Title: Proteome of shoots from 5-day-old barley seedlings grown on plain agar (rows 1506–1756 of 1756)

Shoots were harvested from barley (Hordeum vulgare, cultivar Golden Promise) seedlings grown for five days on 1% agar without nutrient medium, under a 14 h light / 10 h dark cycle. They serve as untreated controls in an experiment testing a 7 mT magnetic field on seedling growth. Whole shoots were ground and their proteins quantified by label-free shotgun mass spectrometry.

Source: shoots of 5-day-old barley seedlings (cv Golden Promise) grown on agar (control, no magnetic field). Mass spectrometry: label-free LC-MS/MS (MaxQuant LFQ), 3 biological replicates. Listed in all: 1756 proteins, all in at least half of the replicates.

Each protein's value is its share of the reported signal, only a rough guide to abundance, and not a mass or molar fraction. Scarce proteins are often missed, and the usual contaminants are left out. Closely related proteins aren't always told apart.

1506. M0WEB8 Protein kinase domain-containing protein: 36 ppm, detected in 2 of 3
1507. A0A287M261 Uncharacterized protein: 36 ppm, detected in 2 of 3
1508. A0A287S723 NADPH--cytochrome P450 reductase: 36 ppm, detected in 2 of 3
1509. bcb Blue copper binding protein: 36 ppm, detected in 2 of 3
1510. LSM3 U6 snRNA-associated Sm-like protein LSm3: 36 ppm, detected in 2 of 3
1511. F2DU92 Folate gamma-glutamyl hydrolase: 36 ppm, detected in 2 of 3
1512. A0A287N3I6 Threonine dehydratase: 36 ppm, detected in 2 of 3
1513. A0A287JNZ5 Anamorsin homolog: 36 ppm, detected in 2 of 3
1514. A0A287KT66 Cysteine proteinase inhibitor: 36 ppm, detected in 2 of 3
1515. F2DST8 Predicted protein: 36 ppm, detected in 2 of 3
1516. A0A287J5C9 Uncharacterized protein: 36 ppm, detected in 2 of 3
1517. EIF6 Eukaryotic translation initiation factor 6: 36 ppm, detected in 2 of 3
1518. F2CTK8 Predicted protein: 36 ppm, detected in 2 of 3
1519. F2D630 indole-3-glycerol-phosphate synthase: 36 ppm, detected in 2 of 3
1520. A0A287U458 Uncharacterized protein: 36 ppm, detected in 2 of 3
1521. A0A287NMB4 Uncharacterized protein: 36 ppm, detected in 2 of 3
1522. F2D1J5 Predicted protein: 36 ppm, detected in 2 of 3
1523. F2CXN6 Peroxidase: 36 ppm, detected in 2 of 3
1524. A0A287S972 Uncharacterized protein: 36 ppm, detected in 2 of 3
1525. A0A287HS45 Uncharacterized protein: 35 ppm, detected in 2 of 3
1526. A0A287LD63 Uncharacterized protein: 35 ppm, detected in 2 of 3
1527. M0XN74 Acetyl-coenzyme A synthetase: 35 ppm, detected in 2 of 3
1528. A0A2R9IRF0 Uncharacterized protein: 35 ppm, detected in 2 of 3
1529. M0XC90 Uncharacterized protein: 35 ppm, detected in 2 of 3
1530. A0A287QQP4 Probable bifunctional methylthioribulose-1-phosphate dehydratase/enolase-phosphatase E1: 35 ppm, detected in 2 of 3
1531. M0WQ20 Uncharacterized protein: 35 ppm, detected in 2 of 3
1532. A0A287XRG5 Peroxidase: 35 ppm, detected in 2 of 3
1533. A0A287K3N2 Uncharacterized protein: 35 ppm, detected in 2 of 3
1534. A0A287QRM1 Uncharacterized protein: 35 ppm, detected in 2 of 3
1535. M0ZFE3 Plasma membrane ATPase: 35 ppm, detected in 2 of 3
1536. A0A287ULW2 Transmembrane 9 superfamily member: 35 ppm, detected in 2 of 3
1537. F2E4E2 Predicted protein: 35 ppm, detected in 2 of 3
1538. A0A287HND5 Uncharacterized protein: 35 ppm, detected in 2 of 3
1539. A0A287SU77 Uncharacterized protein: 35 ppm, detected in 2 of 3
1540. F2D717 Predicted protein: 35 ppm, detected in 2 of 3
1541. A0A287S263 Uncharacterized protein: 35 ppm, detected in 2 of 3
1542. A0A287VIA5 Uncharacterized protein: 35 ppm, detected in 2 of 3
1543. M0V1W1 Peptidylprolyl isomerase: 34 ppm, detected in 2 of 3
1544. A0A287WJQ6 Uncharacterized protein: 34 ppm, detected in 2 of 3
1545. M0XLI1 Peroxidase: 34 ppm, detected in 2 of 3
1546. F2DPX6 Predicted protein: 34 ppm, detected in 2 of 3
1547. F2DF63 Predicted protein: 34 ppm, detected in 2 of 3
1548. A0A287J045 Uncharacterized protein: 34 ppm, detected in 2 of 3
1549. A0A287F6Q6 Uncharacterized protein: 34 ppm, detected in 2 of 3
1550. F2DT12 Signal recognition particle subunit SRP68: 34 ppm, detected in 2 of 3
1551. M0XKG5 RuvB-like helicase: 34 ppm, detected in 2 of 3
1552. LOC123437711 Chitinase: 34 ppm, detected in 2 of 3
1553. A0A287U992 Uncharacterized protein: 34 ppm, detected in 2 of 3
1554. F2E7J2 isopentenyl-diphosphate Delta-isomerase: 34 ppm, detected in 2 of 3
1555. A0A287QSW8 Uncharacterized protein: 34 ppm, detected in 2 of 3
1556. A0A287NPM9 Uncharacterized protein: 34 ppm, detected in 2 of 3
1557. A0A287FZE3 Beta-hexosaminidase: 33 ppm, detected in 2 of 3
1558. M0YEA2 Ferredoxin--NADP reductase, chloroplastic: 33 ppm, detected in 2 of 3
1559. A0A287VRC0 Starch synthase, chloroplastic/amyloplastic: 33 ppm, detected in 2 of 3
1560. A0A287XA71 Uncharacterized protein: 33 ppm, detected in 2 of 3
1561. A0A287GLT1 Uncharacterized protein: 33 ppm, detected in 2 of 3
1562. S4Z1Y1 Photosystem I assembly protein Ycf4: 33 ppm, detected in 2 of 3
1563. A0A287MUE8 Uncharacterized protein: 33 ppm, detected in 2 of 3
1564. A0A287KN50 Uncharacterized protein: 33 ppm, detected in 2 of 3
1565. F2CW52 Predicted protein: 33 ppm, detected in 2 of 3
1566. A0A287GMI6 Uncharacterized protein: 33 ppm, detected in 2 of 3
1567. M0XSK7 Uncharacterized protein: 33 ppm, detected in 2 of 3
1568. F2DB60 Peroxidase: 33 ppm, detected in 2 of 3
1569. A0A287RGC8 Uncharacterized protein: 33 ppm, detected in 2 of 3
1570. A0A287XZZ7 Uncharacterized protein: 32 ppm, detected in 2 of 3
1571. F2EFB3 Predicted protein: 32 ppm, detected in 2 of 3
1572. A0A287SFZ8 Thioredoxin-like protein HCF164, chloroplastic: 32 ppm, detected in 2 of 3
1573. M0YUH2 RHOMBOID-like protein: 32 ppm, detected in 2 of 3
1574. A0A287GI21 Uncharacterized protein: 32 ppm, detected in 2 of 3
1575. A0A287IMH3 Uncharacterized protein: 32 ppm, detected in 2 of 3
1576. A0A287NP03 Uncharacterized protein: 32 ppm, detected in 2 of 3
1577. A0A287J676 Uncharacterized protein: 32 ppm, detected in 2 of 3
1578. A0A287U922 Eukaryotic translation initiation factor 2A: 32 ppm, detected in 2 of 3
1579. A0A287PZC3 Uncharacterized protein: 32 ppm, detected in 2 of 3
1580. F2EAN4 Predicted protein: 31 ppm, detected in 2 of 3
1581. M0YX56 Uncharacterized protein: 31 ppm, detected in 2 of 3
1582. A0A287F3Q1 Uncharacterized protein: 31 ppm, detected in 2 of 3
1583. LOC123451838 Predicted protein: 31 ppm, detected in 2 of 3
1584. A0A287KF14 Ubiquitin carboxyl-terminal hydrolase: 31 ppm, detected in 2 of 3
1585. A0A287U373 Uncharacterized protein: 31 ppm, detected in 2 of 3
1586. A0A287X560 Uncharacterized protein: 31 ppm, detected in 2 of 3
1587. A0A287JV85 Uncharacterized protein: 31 ppm, detected in 2 of 3
1588. A0A287UM33 Uncharacterized protein: 31 ppm, detected in 2 of 3
1589. F2D8B8 Proteasome subunit alpha type: 31 ppm, detected in 2 of 3
1590. M0XFQ8 GTP cyclohydrolase II domain-containing protein: 31 ppm, detected in 2 of 3
1591. F2CYR9 Peptidylprolyl isomerase: 31 ppm, detected in 2 of 3
1592. M0V9A9 Uncharacterized protein: 30 ppm, detected in 2 of 3
1593. F2DUW0 CTP synthase: 30 ppm, detected in 2 of 3
1594. A0A287I9Q8 Uncharacterized protein: 30 ppm, detected in 2 of 3
1595. A0A287HJE6 Uncharacterized protein: 30 ppm, detected in 2 of 3
1596. A0A287MNL1 Uncharacterized protein: 30 ppm, detected in 2 of 3
1597. A0A287QJ19 Uncharacterized protein: 30 ppm, detected in 2 of 3
1598. A0A287X4S3 Uncharacterized protein: 30 ppm, detected in 2 of 3
1599. LOC123451077 Predicted protein: 29 ppm, detected in 2 of 3
1600. A0A287URB5 Uncharacterized protein: 29 ppm, detected in 2 of 3
1601. A0A287XKV5 Glycosyltransferases: 29 ppm, detected in 2 of 3
1602. M0WQD6 Cytokinin riboside 5-monophosphate phosphoribohydrolase: 29 ppm, detected in 2 of 3
1603. A0A287R3H2 Uncharacterized protein: 29 ppm, detected in 2 of 3
1604. A0A287JBI1 Uncharacterized protein: 29 ppm, detected in 2 of 3
1605. PFK ATP-dependent 6-phosphofructokinase: 29 ppm, detected in 2 of 3
1606. A0A287UMD4 Uncharacterized protein: 29 ppm, detected in 2 of 3
1607. A0A287QW45 Uncharacterized protein: 29 ppm, detected in 2 of 3
1608. A0A287DXW7 Uncharacterized protein: 29 ppm, detected in 2 of 3
1609. F2CSG5 Methyltransferase: 29 ppm, detected in 2 of 3
1610. A0A287SGT1 Uncharacterized protein: 28 ppm, detected in 2 of 3
1611. LOC123443883 Pentacotripeptide-repeat region of PRORP domain-containing protein: 28 ppm, detected in 2 of 3
1612. A0A287VAK7 Uncharacterized protein: 28 ppm, detected in 2 of 3
1613. A0A287T4Z9 Uncharacterized protein: 28 ppm, detected in 2 of 3
1614. A0A287QXL1 Uncharacterized protein: 28 ppm, detected in 2 of 3
1615. F2E836 phosphoglucomutase (alpha-D-glucose-1,6-bisphosphate-dependent): 28 ppm, detected in 2 of 3
1616. F2D005 Predicted protein: 28 ppm, detected in 2 of 3
1617. A0A287KT10 DNA gyrase subunit B: 28 ppm, detected in 2 of 3
1618. A0A287T394 Uncharacterized protein: 28 ppm, detected in 2 of 3
1619. A0A287T433 Uncharacterized protein: 28 ppm, detected in 2 of 3
1620. A0A287M5B5 Uncharacterized protein: 28 ppm, detected in 2 of 3
1621. A0A287PA40 Uncharacterized protein: 28 ppm, detected in 2 of 3
1622. F2E2V8 Predicted protein: 28 ppm, detected in 2 of 3
1623. A0A287S2W4 Uncharacterized protein: 28 ppm, detected in 2 of 3
1624. A0A287ULF4 Non-haem dioxygenase N-terminal domain-containing protein: 28 ppm, detected in 2 of 3
1625. A0A287P359 Uncharacterized protein: 28 ppm, detected in 2 of 3
1626. A0A287SB45 Uncharacterized protein: 27 ppm, detected in 2 of 3
1627. A0A287P854 Uncharacterized protein: 27 ppm, detected in 2 of 3
1628. AGP-L1 Glucose-1-phosphate adenylyltransferase: 27 ppm, detected in 2 of 3
1629. A0A287L8S1 Uncharacterized protein: 27 ppm, detected in 2 of 3
1630. F2DWQ1 4-hydroxy-tetrahydrodipicolinate reductase: 27 ppm, detected in 2 of 3
1631. A0A287I9H2 Uncharacterized protein: 27 ppm, detected in 2 of 3
1632. A0A287IBC4 Uncharacterized protein: 27 ppm, detected in 2 of 3
1633. A0A287X3F8 Uncharacterized protein: 27 ppm, detected in 2 of 3
1634. A0A287UBS9 Uncharacterized protein: 27 ppm, detected in 2 of 3
1635. M0UW58 Uncharacterized protein: 27 ppm, detected in 2 of 3
1636. A0A287QTB3 Uncharacterized protein: 27 ppm, detected in 2 of 3
1637. A0A287JGV4 Uncharacterized protein: 26 ppm, detected in 2 of 3
1638. F2CV77 Predicted protein: 26 ppm, detected in 2 of 3
1639. M0X9J4 Uncharacterized protein: 26 ppm, detected in 2 of 3
1640. A0A287NXB9 ATP-dependent Clp protease proteolytic subunit: 26 ppm, detected in 2 of 3
1641. A0A287Q838 Uncharacterized protein: 26 ppm, detected in 2 of 3
1642. A0A287KAP5 Uncharacterized protein: 26 ppm, detected in 2 of 3
1643. A0A287EQT4 Uncharacterized protein: 26 ppm, detected in 2 of 3
1644. A0A287LL26 Uncharacterized protein: 26 ppm, detected in 2 of 3
1645. A0A287IIB8 Uncharacterized protein: 26 ppm, detected in 2 of 3
1646. A0A287EE79 Uncharacterized protein: 26 ppm, detected in 2 of 3
1647. A0A287HB70 Uncharacterized protein: 26 ppm, detected in 2 of 3
1648. A0A287ME54 E2 ubiquitin-conjugating enzyme: 25 ppm, detected in 2 of 3
1649. A0A287PQG2 Uncharacterized protein: 25 ppm, detected in 2 of 3
1650. A0A287KSU3 Peroxiredoxin: 25 ppm, detected in 2 of 3
1651. A0A287GZU0 Uncharacterized protein: 25 ppm, detected in 2 of 3
1652. A0A287HHT3 Uncharacterized protein: 25 ppm, detected in 2 of 3
1653. F2CUA7 hydroxycinnamoyl-CoA:5-hydroxyanthranilate N-hydroxycinnamoyltransferase: 25 ppm, detected in 2 of 3
1654. A0A287RKC5 ATP-dependent 6-phosphofructokinase: 25 ppm, detected in 2 of 3
1655. LOC123444415 Predicted protein: 25 ppm, detected in 2 of 3
1656. A0A287W4T5 Hexosyltransferase: 25 ppm, detected in 2 of 3
1657. A0A287ILN5 Uncharacterized protein: 25 ppm, detected in 2 of 3
1658. F2CXE2 Glucose-6-phosphate 1-dehydrogenase: 25 ppm, detected in 2 of 3
1659. A0A287QXJ4 Long-chain-fatty-acid--CoA ligase: 25 ppm, detected in 2 of 3
1660. M0VZF0 FRIGIDA-like protein: 25 ppm, detected in 2 of 3
1661. F2D114 Predicted protein: 24 ppm, detected in 2 of 3
1662. F2E023 GDP-L-fucose synthase: 24 ppm, detected in 2 of 3
1663. A0A287FDH3 Uncharacterized protein: 24 ppm, detected in 2 of 3
1664. A0A287RKJ9 Uncharacterized protein: 24 ppm, detected in 2 of 3
1665. A0A287FCK3 DNA ligase: 24 ppm, detected in 2 of 3
1666. M0XIV0 Uncharacterized protein: 24 ppm, detected in 2 of 3
1667. A0A287RZ38: 24 ppm, detected in 2 of 3
1668. A0A287GGY1 Non-specific serine/threonine protein kinase: 24 ppm, detected in 2 of 3
1669. F2CS12 Predicted protein: 24 ppm, detected in 2 of 3
1670. A0A287EMQ6 Glutamyl-tRNA reductase: 24 ppm, detected in 2 of 3
1671. F2E3X1 Predicted protein: 24 ppm, detected in 2 of 3
1672. A0A287UQE9 Uncharacterized protein: 23 ppm, detected in 2 of 3
1673. MCM7 DNA replication licensing factor MCM7: 23 ppm, detected in 2 of 3
1674. F2DGN0 Predicted protein: 23 ppm, detected in 2 of 3
1675. F2CWH1 Predicted protein: 23 ppm, detected in 2 of 3
1676. A0A287W396 DCD domain-containing protein: 23 ppm, detected in 2 of 3
1677. A0A287VUZ1 Uncharacterized protein: 23 ppm, detected in 2 of 3
1678. A0A287EJZ6 Uncharacterized protein: 23 ppm, detected in 2 of 3
1679. A0A287IFA0 Uncharacterized protein: 23 ppm, detected in 2 of 3
1680. M0X7V1 Microtubule-associated protein MAP65-1a: 23 ppm, detected in 2 of 3
1681. F2DYS1 RNA helicase: 23 ppm, detected in 2 of 3
1682. M0XV34 Uncharacterized protein: 22 ppm, detected in 2 of 3
1683. A0A287W5V6 Probable alanine--tRNA ligase, chloroplastic: 22 ppm, detected in 2 of 3
1684. A0A287XHH4 Uncharacterized protein: 22 ppm, detected in 2 of 3
1685. A0A287E7T5 Uncharacterized protein: 22 ppm, detected in 2 of 3
1686. A0A287RF59 Uncharacterized protein: 22 ppm, detected in 2 of 3
1687. A0A287REA7 Uncharacterized protein: 22 ppm, detected in 2 of 3
1688. F2CXJ0 Predicted protein: 22 ppm, detected in 2 of 3
1689. A0A287TGY6 Uncharacterized protein: 22 ppm, detected in 2 of 3
1690. M0YZK1 non-specific serine/threonine protein kinase: 21 ppm, detected in 2 of 3
1691. A0A287NWK0 Target of Myb protein 1: 21 ppm, detected in 2 of 3
1692. A0A287VH32 Uncharacterized protein: 21 ppm, detected in 2 of 3
1693. A0A287G0Y2 DUF1995 domain-containing protein: 21 ppm, detected in 2 of 3
1694. A0A287UQV6 Uncharacterized protein: 21 ppm, detected in 2 of 3
1695. M0Z165 Uncharacterized protein: 21 ppm, detected in 2 of 3
1696. M0UEL1 DNA helicase: 21 ppm, detected in 2 of 3
1697. A0A287FXJ5 Uncharacterized protein: 21 ppm, detected in 2 of 3
1698. F2DH61 Hexosyltransferase: 20 ppm, detected in 2 of 3
1699. A0A287RSY4 Uncharacterized protein: 20 ppm, detected in 2 of 3
1700. F2CTX3 Predicted protein: 20 ppm, detected in 2 of 3
1701. M0WGN1 Synaptotagmin: 20 ppm, detected in 2 of 3
1702. A0A287P8I4 Uncharacterized protein: 20 ppm, detected in 2 of 3
1703. A0A287RP02 Uncharacterized protein: 19 ppm, detected in 2 of 3
1704. A0A287WJK2 Uncharacterized protein: 19 ppm, detected in 2 of 3
1705. A0A287LIL3 Uncharacterized protein: 19 ppm, detected in 2 of 3
1706. F2DLH6 Small nuclear ribonucleoprotein Sm D1: 19 ppm, detected in 2 of 3
1707. M0WUX2 Peroxidase: 19 ppm, detected in 2 of 3
1708. A0A287GZD4 Uncharacterized protein: 19 ppm, detected in 2 of 3
1709. F2DFV3 Uridine kinase: 19 ppm, detected in 2 of 3
1710. M0WU78 NADP-dependent oxidoreductase domain-containing protein: 19 ppm, detected in 2 of 3
1711. F2E564 non-specific serine/threonine protein kinase: 19 ppm, detected in 2 of 3
1712. A0A287IJT1 Uncharacterized protein: 19 ppm, detected in 2 of 3
1713. M0XTT4 Uncharacterized protein: 18 ppm, detected in 2 of 3
1714. A0A287N258 Uncharacterized protein: 18 ppm, detected in 2 of 3
1715. A0A287IT68 Uncharacterized protein: 18 ppm, detected in 2 of 3
1716. F2DSH5 Methyltransferase: 18 ppm, detected in 2 of 3
1717. A0A287TTV1 Inositol-1-monophosphatase: 18 ppm, detected in 2 of 3
1718. F2DGR3 Predicted protein: 18 ppm, detected in 2 of 3
1719. F2CZ53 Predicted protein: 18 ppm, detected in 2 of 3
1720. A0A287RU76 Uncharacterized protein: 18 ppm, detected in 2 of 3
1721. A0A287KT03 Uncharacterized protein: 17 ppm, detected in 2 of 3
1722. A0A287PXG2 Uncharacterized protein: 17 ppm, detected in 2 of 3
1723. A0A287MU28 Uncharacterized protein: 17 ppm, detected in 2 of 3
1724. M0XMR0 Uncharacterized protein: 17 ppm, detected in 2 of 3
1725. A0A287RWS8 Uncharacterized protein: 17 ppm, detected in 2 of 3
1726. M0VNQ6 Uncharacterized protein: 17 ppm, detected in 2 of 3
1727. F2EF86 Predicted protein: 17 ppm, detected in 2 of 3
1728. A0A287MXK7 Tubulin beta chain: 17 ppm, detected in 2 of 3
1729. A0A287KBG0 Uncharacterized protein: 16 ppm, detected in 2 of 3
1730. A0A287UMS9 Uncharacterized protein: 16 ppm, detected in 2 of 3
1731. A0A287M050 Uncharacterized protein: 16 ppm, detected in 2 of 3
1732. F2EKW0 Peroxidase: 15 ppm, detected in 2 of 3
1733. A0A287FHV0 Uncharacterized protein: 15 ppm, detected in 2 of 3
1734. A0A287IRL1 Uncharacterized protein: 15 ppm, detected in 2 of 3
1735. A0A287PC54 Imidazole glycerol phosphate synthase hisHF: 15 ppm, detected in 2 of 3
1736. A0A287L5Q6 Uncharacterized protein: 15 ppm, detected in 2 of 3
1737. A0A287TM59 Translation factor GUF1 homolog, mitochondrial: 15 ppm, detected in 2 of 3
1738. A0A287LHF1 Uncharacterized protein: 14 ppm, detected in 2 of 3
1739. M0YXD1 Uncharacterized protein: 14 ppm, detected in 2 of 3
1740. A0A287UCH3 NAD(P)H-hydrate epimerase: 14 ppm, detected in 2 of 3
1741. M0YJU4 Uncharacterized protein: 14 ppm, detected in 2 of 3
1742. A0A287R566 Uncharacterized protein: 14 ppm, detected in 2 of 3
1743. F2ED75 Predicted protein: 14 ppm, detected in 2 of 3
1744. A0A287PCP2 Uncharacterized protein: 14 ppm, detected in 2 of 3
1745. A0A287H9L8 Uncharacterized protein: 14 ppm, detected in 2 of 3
1746. FEN1 Flap endonuclease 1: 14 ppm, detected in 2 of 3
1747. A0A287EER8 Chalcone-flavonone isomerase family protein: 13 ppm, detected in 2 of 3
1748. F2EA02 Ethanolamine-phosphate cytidylyltransferase: 13 ppm, detected in 2 of 3
1749. A0A287G725 Uncharacterized protein: 13 ppm, detected in 2 of 3
1750. M0XRT0 Uncharacterized protein: 13 ppm, detected in 2 of 3
1751. F2D7M0 Predicted protein: 12 ppm, detected in 2 of 3
1752. M0X3E4 Uncharacterized protein: 11 ppm, detected in 2 of 3
1753. A0A287T8J6 Uncharacterized protein: 11 ppm, detected in 2 of 3
1754. M0XFL6 Uncharacterized protein: 11 ppm, detected in 2 of 3
1755. A0A287P1F9 Uncharacterized protein: 11 ppm, detected in 2 of 3
1756. A0A287KQC4 Uncharacterized protein: 8.6 ppm, detected in 2 of 3